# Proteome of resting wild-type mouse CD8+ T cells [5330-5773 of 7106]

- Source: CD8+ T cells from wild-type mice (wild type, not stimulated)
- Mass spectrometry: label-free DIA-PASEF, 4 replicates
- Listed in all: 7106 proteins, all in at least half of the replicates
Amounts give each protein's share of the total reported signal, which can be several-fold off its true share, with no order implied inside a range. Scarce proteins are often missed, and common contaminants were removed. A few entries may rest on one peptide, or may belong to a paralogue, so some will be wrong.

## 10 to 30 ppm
- 2310061I04Rik, RIKEN cDNA 2310061I04 gene [B8JJ66]
- 2700097O09Rik, RIKEN cDNA 2700097O09 gene [Q6PGK3]
- 4930522L14Rik, RIKEN cDNA 4930522L14 gene [E9QAG4]
- 6030458C11Rik, RIKEN cDNA 6030458C11 gene [A0A2I3BRJ4]
- 9930111J21Rik2, RIKEN cDNA 9930111J21 gene 2 [Q5SVP2]
- Abca7, ATP-binding cassette sub-family A member 7 [Q91V24]
- Abcb1a, ATP-dependent translocase ABCB1 [P21447]
- Abcd4, ATP-binding cassette, sub-family D (ALD), member 4 [A0A1Y7VMF7]
- Abhd17a, Alpha/beta hydrolase domain-containing protein 17A [Q99JW1]
- Abhd17b, Alpha/beta hydrolase domain-containing protein 17B [Q7M759]
- Acbd5, Acyl-CoA-binding domain-containing protein 5 [Q5XG73]
- Accs, 1-aminocyclopropane-1-carboxylate synthase-like protein 1 [A2AIG8]
- Acox1, Peroxisomal acyl-coenzyme A oxidase 1 [Q9R0H0]
- Adgb, Androglobin [G3UZ78]
- Afg2b, ATPase family gene 2 protein homolog B [A0A7N9VSG0]
- Agpat2, 1-acyl-sn-glycerol-3-phosphate acyltransferase beta [Q8K3K7]
- Akap10, A-kinase anchor protein 10, mitochondrial [O88845]
- Alg12, Dol-P-Man:Man(7)GlcNAc(2)-PP-Dol alpha-1,6-mannosyltransferase [Q8VDB2]
- Alg13, UDP-N-acetylglucosamine transferase subunit ALG13 [Q9D8C3]
- Alox5ap, Arachidonate 5-lipoxygenase-activating protein [P30355]
- Anks1, Ankyrin repeat and SAM domain containing 1 [A0A3B2WAQ7]
- Anxa4, Annexin A4 [P97429]
- Ap5z1, AP-5 complex subunit zeta-1 [Q3U829]
- Aptx, Aprataxin [Q7TQC5]
- Arid5a, AT-rich interactive domain-containing protein 5A [Q3U108]
- Arxes1/Arxes2, Adipocyte-related X-chromosome expressed sequence 1 [C0HK79]
- Atg13, Autophagy-related protein 13 [Q91YI1]
- Atn1, Atrophin-1 [O35126]
- Atp11c, Phospholipid-transporting ATPase [E9QKK8]
- Atp13a3, Polyamine-transporting ATPase 13A3 [Q5XF89]
- Atp6ap1, V-type proton ATPase subunit S1 [Q9R1Q9]
- Atp8a1, Phospholipid-transporting ATPase IA [P70704]
- Atr, Serine/threonine-protein kinase ATR [E9QPK4]
- Axin1, Axin-1 [O35625]
- Azi2, 5-azacytidine-induced protein 2 [Q9QYP6]
- B3gat3, Galactosylgalactosylxylosylprotein 3-beta-glucuronosyltransferase 3 [P58158]
- B4galt5, Beta-1,4-galactosyltransferase 5 [Q9JMK0]
- B4galt7, Beta-1,4-galactosyltransferase 7 [Q8R087]
- Bbc3, Bcl-2-binding component 3 [Q99ML1]
- Bckdhb, 2-oxoisovalerate dehydrogenase subunit beta, mitochondrial [Q6P3A8]
- Bloc1s5, Biogenesis of lysosome-related organelles complex 1 subunit 5 [Q8R015]
- Bltp2, Bridge-like lipid transfer protein family member 2 [Q5SYL3]
- Bpnt2, Golgi-resident adenosine 3',5'-bisphosphate 3'-phosphatase [Q80V26]
- Brf1, Transcription factor IIIB 90 kDa subunit [Q8CFK2]
- Brms1l, Breast cancer metastasis-suppressor 1-like protein [Q3U1T3]
- C1galt1c1, C1GALT1-specific chaperone 1 [Q9JMG2]
- Cabin1, Calcineurin binding protein 1 [G3X8Q1]
- Cacul1, CDK2-associated and cullin domain-containing protein 1 [Q8R0X2]
- Calcoco1, Calcium-binding and coiled-coil domain-containing protein 1 [Q8CGU1]
- Calhm6, Calcium homeostasis modulator protein 6 [Q8C9E8]
- Camkk2, Calcium/calmodulin-dependent protein kinase kinase 2 [Q8C078]
- Camp, Cathelicidin antimicrobial peptide [P51437]
- Capn7, Calpain-7 [Q9R1S8]
- Card6, Caspase recruitment domain family, member 6 [E9PWH2]
- Carhsp1, Calcium-regulated heat stable protein 1 [Q9CR86]
- Casp9, Caspase-9 [Q8C3Q9]
- Cav1/Cav3, Caveolin-1 [P49817]
- Cavin2, Caveolae-associated protein 2 [Q63918]
- Ccdc174, Coiled-coil domain-containing protein 174 [Q3U155]
- Ccdc92, Coiled-coil domain-containing protein 92 [Q8VDN4]
- Cd69, Early activation antigen CD69 [P37217]
- Cdk5rap2, CDK5 regulatory subunit-associated protein 2 [Q8K389]
- Cdyl2, Chromodomain Y-like protein 2 [Q9D5D8]
- Cep128, Centrosomal protein of 128 kDa [Q8BI22]
- Cep63, Centrosomal protein of 63 kDa [Q3UPP8]
- Cep85, Centrosomal protein of 85 kDa [Q8BMK0]
- Cers6, Ceramide synthase 6 [Q8C172]
- Chchd6, MICOS complex subunit Mic25 [Q91VN4]
- Cklf, Chemokine-like factor [Q9DAS1]
- Ckmt2, Creatine kinase S-type, mitochondrial [Q6P8J7]
- Clk1, Dual specificity protein kinase CLK1 [P22518]
- Cnnm3, Metal transporter CNNM3 [Q32NY4]
- Cnot4, CCR4-NOT transcription complex, subunit 4 [A0A0R4J1K1]
- Coil, Coilin [Q5SU73]
- Col6a3, Collagen, type VI, alpha 3 [E9PWQ3]
- Commd8, COMM domain-containing protein 8 [Q9CZG3]
- Coq4, Ubiquinone biosynthesis protein COQ4 homolog, mitochondrial [Q8BGB8]
- Coq8a, Atypical kinase COQ8A, mitochondrial [Q60936]
- Cox15, Heme A synthase COX15 [Q8BJ03]
- Cox17, Cytochrome c oxidase copper chaperone [P56394]
- Cryz, Quinone oxidoreductase [P47199]
- Ctdnep1, CTD nuclear envelope phosphatase 1 [Q3TP92]
- Dcaf15, DDB1- and CUL4-associated factor 15 [Q6PFH3]
- Ddx11, ATP-dependent DNA helicase DDX11 [Q6AXC6]
- Deaf1, Deformed epidermal autoregulatory factor 1 homolog [Q9Z1T5]
- Dennd6a, Protein DENND6A [Q8BH65]
- Desi1, Desumoylating isopeptidase 1 [Q9CQT7]
- Dhps, Deoxyhypusine synthase [Q3TXU5]
- Dhrs11, Dehydrogenase/reductase SDR family member 11 [Q3U0B3]
- Dhrsx, Polyprenol dehydrogenase [Q8VBZ0]
- Dhx57, Putative ATP-dependent RNA helicase DHX57 [Q6P5D3]
- Dip2b, Disco-interacting protein 2 homolog B [Q3UH60]
- Dmxl1, DmX-like protein 1 [Q6PNC0]
- Dnajb12, DnaJ homolog subfamily B member 12 [Q9QYI4]
- Dnajb2, DnaJ homolog subfamily B member 2 [Q9QYI5]
- Dnajb5, DnaJ homolog subfamily B member 5 [O89114]
- Dnajc16, DnaJ homolog subfamily C member 16 [Q80TN4]
- Dtnbp1, Dysbindin [Q91WZ8]
- Dtx2, Probable E3 ubiquitin-protein ligase DTX2 [Q8R3P2]
- Dus1l, tRNA-dihydrouridine(16/17) synthase [NAD(P)(+)]-like [Q8C2P3]
- Dus4l, tRNA-dihydrouridine synthase [A0A0R4J016]
- Dusp23, Dual specificity protein phosphatase 23 [Q6NT99]
- Dynll2, Dynein light chain 2, cytoplasmic [Q9D0M5]
- Eaf1, ELL-associated factor 1 [Q9D4C5]
- Eapp, E2F-associated phosphoprotein [Q5BU09]
- Ear1, Eosinophil cationic protein 1 [P97426]
- Ear2, Eosinophil cationic protein 2 [P97425]
- Eea1, Early endosome antigen 1 [Q8BL66]
- Elane, Neutrophil elastase [Q3UP87]
- Eomes, Eomesodermin homolog [O54839]
- Ercc6, DNA excision repair protein ERCC-6 [F8VPZ5]
- Erich1, Glutamate rich 1 [E9PY43]
- Ero1b, ERO1-like protein beta [Q8R2E9]
- Eurl, Protein EURL homolog [Q9D7G4]
- Exd2, Exonuclease 3'-5' domain-containing protein 2 [Q8VEG4]
- Extl3, Exostoses (Multiple)-like 3 [Q6P1H4]
- Fah, Fumarylacetoacetase [P35505]
- Fam118b, Protein FAM118B [Q8C569]
- Fam3a, Protein FAM3A [Q9D8T0]
- Fam91a1, Protein FAM91A1 [Q3UVG3]
- Fars2, Phenylalanine--tRNA ligase, mitochondrial [Q99M01]
- Fastkd2, FAST kinase domain-containing protein 2, mitochondrial [Q922E6]
- Fbxl20, F-box/LRR-repeat protein 20 [Q9CZV8]
- Fchsd1, F-BAR and double SH3 domains protein 1 [Q6PFY1]
- Fcsk, L-fucose kinase [Q7TMC8]
- Fitm1, Fat storage-inducing transmembrane protein 1 [Q91V79]
- Fndc3a, Fibronectin type-III domain-containing protein 3A [Q8BX90]
- Fpgs, Folylpolyglutamate synthase, mitochondrial [P48760]
- Gatad1, GATA zinc finger domain-containing protein 1 [Q920S3]
- Gemin8, Gem-associated protein 8 [Q8BHE1]
- Gla, Alpha-galactosidase A [P51569]
- Golt1b, Vesicle transport protein GOT1B [Q9CR60]
- Gpr180, Integral membrane protein GPR180 [Q8BPS4]
- Gpr68, G-protein coupled receptor 68 [Q8BFQ3]
- Gstcd, Glutathione S-transferase C-terminal domain-containing protein [Q5RL51]
- Gstz1, Maleylacetoacetate isomerase [Q9WVL0]
- H2-Aa, H-2 class II histocompatibility antigen, A-B alpha chain [P14434]
- Haus7, HAUS augmin-like complex subunit 7 [Q8BKT8]
- Haus8, HAUS augmin-like complex subunit 8 [Q99L00]
- Hcfc2, Host cell factor 2 [Q9D968]
- Hdac5, Histone deacetylase 5 [Q9Z2V6]
- Hdac6, Protein deacetylase HDAC6 [Q9Z2V5]
- Hgh1, Protein HGH1 homolog [Q8C3I8]
- Hint3, Adenosine 5'-monophosphoramidase HINT3 [Q9CPS6]
- Hirip3, HIRA-interacting protein 3 [Q8BLH7]
- Hivep2, Transcription factor HIVEP2 [Q3UHF7]
- Hmces, Abasic site processing protein HMCES [Q8R1M0]
- Hmg20b, SWI/SNF-related matrix-associated actin-dependent regulator of chromatin subfamily E member 1-related [Q9Z104]
- Hps3, BLOC-2 complex member HPS3 [Q91VB4]
- Hsd17b7, 3-keto-steroid reductase/17-beta-hydroxysteroid dehydrogenase 7 [O88736]
- Hspa13, Heat shock 70 kDa protein 13 [Q8BM72]
- Ibtk, Inhibitor of Bruton tyrosine kinase [Q6ZPR6]
- Icam1, Intercellular adhesion molecule 1 [P13597]
- Il7r, Interleukin-7 receptor subunit alpha [P16872]
- Ipo13, Importin-13 [Q8K0C1]
- Isca1, Iron-sulfur cluster assembly 1 homolog, mitochondrial [Q9D924]
- Itfg2, KICSTOR complex protein ITFG2 [Q91WI7]
- Katna1, Katanin p60 ATPase-containing subunit A1 [Q9WV86]
- Kdm1b, Lysine-specific histone demethylase 1B [Q8CIG3]
- Kdm2b, Lysine-specific demethylase 2B [Q6P1G2]
- Kdm3a, Lysine-specific demethylase 3A [Q6PCM1]
- Kdm5b, Lysine-specific demethylase 5B [Q80Y84]
- Khdc1a/Khdc1c, KH homology domain-containing protein 1A [Q3UWR2]
- Khnyn, Protein KHNYN [Q80U38]
- Klhl6, Kelch-like protein 6 [Q6V595]
- Klrd1, Natural killer cells antigen CD94 [O54707]
- Kmt2c, Histone-lysine N-methyltransferase 2C [Q8BRH4]
- Knop1, Lysine-rich nucleolar protein 1 [Q9Z2Q2]
- Krcc1, Lysine-rich coiled-coil protein 1 [Q99JT5]
- Ksr1, Kinase suppressor of Ras 1 [Q61097]
- L2hgdh, L-2-hydroxyglutarate dehydrogenase, mitochondrial [Q91YP0]
- Lin37, Protein lin-37 homolog [Q9D8N6]
- Lipt1, Lipoyl amidotransferase LIPT1, mitochondrial [Q8VCM4]
- Lonp2, Lon protease homolog 2, peroxisomal [Q9DBN5]
- Lpcat4, Lysophospholipid acyltransferase LPCAT4 [Q6NVG1]
- Lss, Lanosterol synthase [Q8BLN5]
- Lxn, Latexin [P70202]
- Man1b1, Endoplasmic reticulum mannosyl-oligosaccharide 1,2-alpha-mannosidase [A2AJ15]
- Map2k5, Dual specificity mitogen-activated protein kinase kinase 5 [Q9WVS7]
- Mapkap1, Target of rapamycin complex 2 subunit MAPKAP1 [Q8BKH7]
- Marf1, Meiosis regulator and mRNA stability factor 1 [Q8BJ34]
- Maskbp3, Multiple ankyrin repeats single KH domain binding protein 3 [F6RUI8]
- Matk, Megakaryocyte-associated tyrosine-protein kinase [P41242]
- Med13, Mediator of RNA polymerase II transcription subunit 13 [Q5SWW4]
- Med25, Mediator of RNA polymerase II transcription subunit 25 [A0A140LHG7]
- Med29, Mediator of RNA polymerase II transcription subunit 29 [Q9DB91]
- Med31, Mediator of RNA polymerase II transcription subunit 31 [Q9CXU1]
- Mettl27, Methyltransferase like 27 [Q8BGM4]
- Mettl6, tRNA N(3)-cytidine methyltransferase METTL6 [Q8BVH9]
- Mfsd3, Major facilitator superfamily domain-containing protein 3 [Q5U419]
- Mfsd6, Major facilitator superfamily domain containing 6 [D3Z183]
- Mgme1, Mitochondrial genome maintenance exonuclease 1 [Q9CXC3]
- Mib1, E3 ubiquitin-protein ligase MIB1 [Q80SY4]
- Mib2, E3 ubiquitin-protein ligase MIB2 [Q8R516]
- Micall1, MICAL-like protein 1 [Q8BGT6]
- Mindy3, Ubiquitin carboxyl-terminal hydrolase MINDY-3 [Q9CV28]
- Mipep, Mitochondrial intermediate peptidase [A6H611]
- Mkln1, Muskelin [O89050]
- Mkrn1, E3 ubiquitin-protein ligase makorin-1 [Q9QXP6]
- Mlst8, Target of rapamycin complex subunit LST8 [Q9DCJ1]
- Mocs1, Molybdenum cofactor biosynthesis protein 1 [Q5RKZ7]
- Mpeg1, Macrophage-expressed gene 1 protein [A1L314]
- Mrm2, rRNA methyltransferase 2, mitochondrial [Q9CPY0]
- Msh3, DNA mismatch repair protein [A0A087WQ16]
- Msl3, MSL complex subunit 3 [Q9WVG9]
- Mt-Cyb, Cytochrome b [P00158]
- Mthfs, 5-formyltetrahydrofolate cyclo-ligase [Q9D110]
- Mto1, 5-taurinomethyluridine-[tRNA] synthase subunit MTO1, mitochondrial [Q923Z3]
- Mtrr, 5-methyltetrahydrofolate-homocysteine methyltransferase reductase [A0A0R4J0G9]
- Myo5a, Unconventional myosin-Va [Q99104]
- Naa38, N-alpha-acetyltransferase 38, NatC auxiliary subunit [Q9D2U5]
- Nadk, NAD kinase [P58058]
- Naf1, H/ACA ribonucleoprotein complex non-core subunit NAF1 [Q3UMQ8]
- Ncapd2, Condensin complex subunit 1 [A0A0R4J0H7]
- Ncapd3, Condensin-2 complex subunit D3 [Q6ZQK0]
- Necap1, Adaptin ear-binding coat-associated protein 1 [Q9CR95]
- Nek3, Serine/threonine-protein kinase Nek3 [Q9R0A5]
- Nfat5, Nuclear factor of activated T-cells 5 [Q9WV30]
- Nlrc5, Protein NLRC5 [C3VPR6]
- Nmnat1, Nicotinamide/nicotinic acid mononucleotide adenylyltransferase 1 [Q9EPA7]
- Npat, Protein NPAT [Q8BMA5]
- Nrbf2, Nuclear receptor-binding factor 2 [Q8VCQ3]
- Nsd1, Nuclear receptor-binding SET-domain protein 1 [E9QAE4]
- Nt5dc2, 5'-nucleotidase domain containing 2 [A0A2I3BR81]
- Nudt15, Nucleotide triphosphate diphosphatase NUDT15 [Q8BG93]
- Nudt18, 8-oxo-dGDP phosphatase NUDT18 [Q3U2V3]
- Nudt8, Mitochondrial coenzyme A diphosphatase NUDT8 [Q9CR24]
- Nxn, Nucleoredoxin [P97346]
- Ofd1, Centriole and centriolar satellite protein OFD1 [Q80Z25]
- Oma1, Metalloendopeptidase OMA1, mitochondrial [Q9D8H7]
- Orc5, Origin recognition complex subunit 5 [Q9WUV0]
- Os9, Protein OS-9 [Q8K2C7]
- P2rx4, ATP receptor [D3YYR5]
- P2ry10, Putative P2Y purinoceptor 10 [Q8BFU7]
- Pals2, Protein PALS2 [Q9JLB0]
- Papolg, Poly(A) polymerase gamma [Q6PCL9]
- Parp12, Protein mono-ADP-ribosyltransferase PARP12 [Q8BZ20]
- Pc, Pyruvate carboxylase, mitochondrial [Q05920]
- Pdcd2l, Programmed cell death protein 2-like [Q8C5N5]
- Pdlim7, PDZ and LIM domain protein 7 [Q3TJD7]
- Pdzd11, PDZ domain-containing protein 11 [Q9CZG9]
- Per1, Period circadian protein homolog 1 [O35973]
- Phactr4, Phosphatase and actin regulator 4 [Q501J7]
- Phaf1, Phagosome assembly factor 1 [Q922R1]
- Phc3, Polyhomeotic 3 [D3YY34]
- Phf11c, PHD finger protein 11C [B4XVP9]
- Pi4k2a, Phosphatidylinositol 4-kinase type 2-alpha [Q2TBE6]
- Pibf1, Progesterone immunomodulatory binding factor 1 [E9Q6K3]
- Pip5k1a, Phosphatidylinositol 4-phosphate 5-kinase type-1 alpha [P70182]
- Pknox1, Homeobox protein PKNOX1 [O70477]
- Plcg2, 1-phosphatidylinositol 4,5-bisphosphate phosphodiesterase gamma-2 [Q8CIH5]
- Plekha1, Pleckstrin homology domain-containing family A member 1 [Q8BUL6]
- Plekha5, Pleckstrin homology domain containing, family A member 5 [A0A0N4SWD7]
- Pms2, Mismatch repair endonuclease PMS2 [P54279]
- Pofut2, GDP-fucose protein O-fucosyltransferase 2 [Q8VHI3]
- Polr3e, DNA-directed RNA polymerase III subunit RPC5 [Q9CZT4]
- Ppm1m, Protein phosphatase 1M [Q8BU27]
- Prdm10, PR domain zinc finger protein 10 [Q3UTQ7]
- Prkd3, Serine/threonine-protein kinase D3 [Q8K1Y2]
- Prkx, cAMP-dependent protein kinase catalytic subunit PRKX [Q922R0]
- Psme4, Proteasome activator complex subunit 4 [Q5SSW2]
- Ptar1, Protein prenyltransferase alpha subunit repeat containing 1 [A0A494B9V8]
- Ptcd1, Pentatricopeptide repeat-containing protein 1, mitochondrial [Q8C2E4]
- Ptpmt1, Phosphatidylglycerophosphatase and protein-tyrosine phosphatase 1 [Q66GT5]
- Ptpn9, Tyrosine-protein phosphatase non-receptor type 9 [O35239]
- Q5EBG8, Uncharacterized protein C1orf50 homolog
- Q91WE4, UPF0729 protein C18orf32 homolog
- Q9CWU4, UPF0690 protein C1orf52 homolog
- Q9D7E4, UPF0449 protein C19orf25 homolog
- Rad54l2, RAD54 like 2 (S. cerevisiae) [E9QKL0]
- Ralbp1, RalA-binding protein 1 [Q62172]
- Ralgps2, Ras-specific guanine nucleotide-releasing factor RalGPS2 [Q9ERD6]
- Rb1, Retinoblastoma-associated protein [P13405]
- Rbm12b1, RNA-binding protein 12B-A [Q80YR9]
- Rbm48, RNA-binding protein 48 [Q8K2X2]
- Rbms1, RNA binding motif, single stranded interacting protein 1 [E9PZ21]
- Rdh12, Retinol dehydrogenase 12 [Q8BYK4]
- Reep3, Receptor expression-enhancing protein 3 [Q99KK1]
- Retreg1, Reticulophagy regulator 1 [Q8VE91]
- Rfx7, DNA-binding protein RFX7 [F8VPJ6]
- Rfxap, Regulatory factor X-associated protein [Q8VCG9]
- Rhbdd1, Rhomboid-related protein 4 [Q8BHC7]
- Ric1, Guanine nucleotide exchange factor subunit RIC1 [Q69ZJ7]
- Rmnd5a, E3 ubiquitin-protein ligase RMND5A [Q80YQ8]
- Rnasel, 2-5A-dependent ribonuclease [Q05921]
- Rnf123, E3 ubiquitin-protein ligase RNF123 [Q5XPI3]
- Rnf146, E3 ubiquitin-protein ligase RNF146 [Q9CZW6]
- Rnf169, E3 ubiquitin-protein ligase RNF169 [E9Q7F2]
- Rnf181, E3 ubiquitin-protein ligase RNF181 [Q9CY62]
- Rnf25, E3 ubiquitin-protein ligase RNF25 [Q9QZR0]
- Rpp14, Ribonuclease P protein subunit p14 [Q9CQH8]
- Rpusd3, Mitochondrial mRNA pseudouridine synthase Rpusd3 [Q14AI6]
- Rreb1, Ras-responsive element-binding protein 1 [Q3UH06]
- Rrn3, RNA polymerase I-specific transcription initiation factor RRN3 [B2RS91]
- Rsrc1, Serine/Arginine-related protein 53 [Q9DBU6]
- Rtn2, Reticulon-2 [O70622]
- Rufy2, RUN and FYVE domain-containing protein 2 [Q8R4C2]
- Rwdd2b, RWD domain-containing protein 2B [Q99M03]
- Sap30, Histone deacetylase complex subunit SAP30 [O88574]
- Scart2, SCART2 splice variant A [B3F5L4]
- Scd2, Stearoyl-CoA desaturase 2 [P13011]
- Sdcbp, Syntenin-1 [O08992]
- Sdhaf2, Succinate dehydrogenase assembly factor 2, mitochondrial [Q8C6I2]
- Sec24a, Protein transport protein Sec24A [Q3U2P1]
- Secisbp2l, Selenocysteine insertion sequence-binding protein 2-like [Q6A098]
- Senp6, Sentrin-specific protease 6 [Q6P7W0]
- Serpinb9b, R86 [Q9DAV6]
- Serpinh1, Serpin H1 [P19324]
- Sesn3, Sestrin-3 [Q9CYP7]
- Setd1b, Histone-lysine N-methyltransferase SETD1B [Q8CFT2]
- Setd6, N-lysine methyltransferase SETD6 [Q9CWY3]
- Sh2d2a, SH2 domain-containing protein 2A [Q9QXK9]
- Shkbp1, SH3KBP1-binding protein 1 [Q6P7W2]
- Shprh, E3 ubiquitin-protein ligase SHPRH [Q7TPQ3]
- Sil1, Nucleotide exchange factor SIL1 [Q9EPK6]
- Slain1, SLAIN motif-containing protein 1 [Q68FF7]
- Slamf1, Signaling lymphocytic activation molecule [Q9QUM4]
- Slbp, Histone RNA hairpin-binding protein [P97440]
- Slc12a9, Solute carrier family 12 member 9 [Q99MR3]
- Slc25a15, Mitochondrial ornithine transporter 1 [Q9WVD5]
- Slc25a16, Solute carrier family 25 member 16 [Q8C0K5]
- Slc25a33, Solute carrier family 25 member 33 [Q3TZX3]
- Slc25a44, Solute carrier family 25, member 44 [Q3TMC4]
- Slc25a53, Solute carrier family 25, member 53 [A2AF28]
- Slc35b3, Adenosine 3'-phospho 5'-phosphosulfate transporter 2 [Q922Q5]
- Slc35b4, Nucleotide sugar transporter SLC35B4 [Q8CIA5]
- Slc35f2, Solute carrier family 35 member F2 [Q7TML3]
- Slc49a4, Solute carrier family 49 member 4 [Q8BFQ6]
- Slc9a1, Sodium/hydrogen exchanger 1 [Q61165]
- Slco3a1, Solute carrier organic anion transporter family member 3A1 [Q8R3L5]
- Slfn9, Schlafen family member 9 [B1ARD6]
- Smyd4, Protein-lysine N-methyltransferase SMYD4 [Q8BTK5]
- Snap47, Synaptosomal-associated protein 47 [Q8R570]
- Snrk, SNF-related serine/threonine-protein kinase [Q8VDU5]
- Snrnp25, U11/U12 small nuclear ribonucleoprotein 25 kDa protein [Q8VIK1]
- Snrnp48, U11/U12 small nuclear ribonucleoprotein 48 kDa protein [Q9D361]
- Snx18, Sorting nexin-18 [Q91ZR2]
- Spg11, Spatacsin [Q3UHA3]
- Spns1, Protein spinster homolog 1 [Q8R0G7]
- Sqstm1, Sequestosome-1 [Q64337]
- Ssbp2, Single-stranded DNA-binding protein 2 [Q9CYZ8]
- St6gal1, Beta-galactoside alpha-2,6-sialyltransferase 1 [Q64685]
- Stam, Signal transducing adapter molecule 1 [P70297]
- Stom, Stomatin [P54116]
- Strada, STE20-related kinase adapter protein alpha [Q3UUJ4]
- Stx16, Syntaxin-16 [Q8BVI5]
- Supt3, SPT3, SAGA and STAGA complex component [Q8BVY4]
- Swap70, Switch-associated protein 70 [Q6A028]
- Syk, Tyrosine-protein kinase SYK [P48025]
- Sytl1, Synaptotagmin-like 1 [A2AE94]
- Tango6, Transport and Golgi organization protein 6 homolog [Q8C3S2]
- Tarbp2, RISC-loading complex subunit TARBP2 [P97473]
- Tasor2, Protein TASOR 2 [Q5DTT3]
- Tbc1d2b, TBC1 domain family member 2B [Q3U0J8]
- Tbc1d31, TBC1 domain family member 31 [Q6NXY1]
- Tbc1d8b, TBC1 domain family member 8B [A3KGB4]
- Tceanc2, Transcription elongation factor A N-terminal and central domain-containing protein 2 [Q8R2M0]
- Tcf12, Transcription factor 12 [Q61286]
- Tcp11l2, T-complex protein 11-like protein 2 [Q8K1H7]
- Tdg, G/T mismatch-specific thymine DNA glycosylase [P56581]
- Tfap4, Transcription factor AP4 [Q9JIZ5]
- Tfeb, Transcription factor EB [Q9R210]
- Tgfb1, Transforming growth factor beta-1 proprotein [P04202]
- Thada, tRNA (32-2'-O)-methyltransferase regulator THADA [A8C756]
- Thap1, THAP domain-containing protein 1 [Q8CHW1]
- Timeless, Protein timeless homolog [Q9R1X4]
- Tipin, TIMELESS-interacting protein [Q91WA1]
- Tk2, Thymidine kinase 2, mitochondrial [Q9R088]
- Tmc6, Transmembrane channel-like protein [B1ATB3]
- Tmco4, Transmembrane and coiled-coil domain-containing protein 4 [Q91WU4]
- Tmco6, Transmembrane and coiled-coil domain-containing protein 6 [Q8BQX5]
- Tmem167a, Protein kish-A [Q9CR64]
- Tmem175, Endosomal/lysosomal proton channel TMEM175 [Q9CXY1]
- Tmem245, Transmembrane protein 245 [D3YWD3]
- Tmem259, Membralin [Q8CIV2]
- Tmem41b, Transmembrane protein 41B [Q8K1A5]
- Tmem70, Transmembrane protein 70, mitochondrial [Q921N7]
- Tmub1, Transmembrane and ubiquitin-like domain-containing protein 1 [Q9JMG3]
- Tollip, Toll-interacting protein [Q9QZ06]
- Tomm7, Mitochondrial import receptor subunit TOM7 homolog [Q9D173]
- Traf3ip2, E3 ubiquitin ligase TRAF3IP2 [Q8N7N6]
- Trdn, Triadin [E9Q9K5]
- Trim27, Zinc finger protein RFP [Q62158]
- Trnau1ap, tRNA selenocysteine 1-associated protein 1 [Q80VC6]
- Trp53inp1, Tumor protein p53-inducible nuclear protein 1 [Q9QXE4]
- Tsc2, TSC complex subunit 2 [A0A2I3BPP1]
- Tsen34, tRNA-splicing endonuclease subunit Sen34 [Q8BMZ5]
- Tspan31, Tetraspanin-31 [Q9CQ88]
- Txndc15, Thioredoxin domain-containing protein 15 [Q6P6J9]
- Txnl4b, Thioredoxin-like protein 4B [Q8BUH1]
- Tyw3, tRNA wybutosine-synthesizing protein 3 homolog [Q8BSA9]
- Uap1, UDP-N-acetylhexosamine pyrophosphorylase [Q91YN5]
- Ubap1, Ubiquitin-associated protein 1 [Q8BH48]
- Ube2g1, Ubiquitin-conjugating enzyme E2 G1 [P62254]
- Ube3b, Ubiquitin-protein ligase E3B [Q9ES34]
- Ubl3, Ubiquitin-like protein 3 [Q9Z2M6]
- Ubn1, Ubinuclein-1 [Q4G0F8]
- Ubr3, E3 ubiquitin-protein ligase UBR3 [Q5U430]
- Uqcc1, Ubiquinol-cytochrome c reductase complex assembly factor 1 [Q9CWU6]
- Usp34, Ubiquitin carboxyl-terminal hydrolase 34 [Q6ZQ93]
- Vps37a, Vacuolar protein sorting-associated protein 37A [Q8CHS8]
- Vps41, Vacuolar protein sorting-associated protein 41 homolog [Q5KU39]
- Wdhd1, WD repeat and HMG-box DNA binding protein 1 [A0A0R4J1F8]
- Wdr11, WD repeat-containing protein 11 [Q8K1X1]
- Wdr20, WD repeat domain 20 [Q3UWE6]
- Wdr41, WD repeat-containing protein 41 [Q3UDP0]
- Wrap53, Telomerase Cajal body protein 1 [Q8VC51]
- Xxylt1, Xyloside xylosyltransferase 1 [Q3U4G3]
- Yipf3, Protein YIPF3 [Q3UDR8]
- Zc3h10, Zinc finger CCCH domain-containing protein 10 [Q8R205]
- Zc3h12a, Endoribonuclease ZC3H12A [Q5D1E7]
- Zc3h6, Zinc finger CCCH domain-containing protein 6 [Q8BYK8]
- Zcchc10, Zinc finger CCHC domain-containing protein 10 [Q9CX48]
- Zcchc9, Zinc finger CCHC domain-containing protein 9 [Q8R1J3]
- Zeb1, Zinc finger E-box-binding homeobox 1 [Q64318]
- Zfp831, Zinc finger protein 831 [A2ADM8]
- Zfyve1, Zinc finger FYVE domain-containing protein 1 [Q810J8]
- Zfyve19, Abscission/NoCut checkpoint regulator [Q9DAZ9]
- Zfyve26, Zinc finger FYVE domain-containing protein 26 [Q5DU37]
- Zfyve27, Protrudin [Q3TXX3]
- Zmym3, Zinc finger MYM-type protein 3 [Q9JLM4]
- Znf628, Zinc finger protein 628 [Q8CJ78]
- Znhit3, Zinc finger HIT domain-containing protein 3 [Q9CQK1]
- Zscan26, Zinc finger and SCAN domain-containing protein 26 [Q5RJ54]

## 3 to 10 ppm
- Abcc1, Multidrug resistance-associated protein 1 [O35379]
- Dapk3, Death-associated protein kinase 3 [O54784]
- Elmod2, ELMO domain-containing protein 2 [Q8BGF6]
- Kiaa0319l, Dyslexia-associated protein KIAA0319-like protein [Q8K135]
- Mterf2, Transcription termination factor 2, mitochondrial [Q8BKY8]
- Rmnd1, Required for meiotic nuclear division protein 1 homolog [Q8CI78]
- Slamf6, SLAM family member 6 [Q9ET39]
- Slc15a4, Solute carrier family 15 member 4 [Q91W98]
- Smn1, Survival motor neuron protein [P97801]
- Sntb2, Beta-2-syntrophin [Q61235]
- Taok1, Serine/threonine-protein kinase TAO1 [Q5F2E8]
- Tmc8, Transmembrane channel-like protein 8 [Q7TN58]
- Tnnc2, Troponin C, skeletal muscle [P20801]
- Usp30, Ubiquitin carboxyl-terminal hydrolase 30 [Q3UN04]
- Wdr45b, WD repeat domain phosphoinositide-interacting protein 3 [Q9CR39]
- Zbtb33, Transcriptional regulator Kaiso [Q8BN78]
- Zc3h8, Zinc finger CCCH domain-containing protein 8 [Q9JJ48]
- Zfp236, Zinc finger protein 236 [S4R299]
- Zfpm1, Zinc finger protein ZFPM1 [O35615]
- Zng1, Zinc-regulated GTPase metalloprotein activator 1 [Q8VEH6]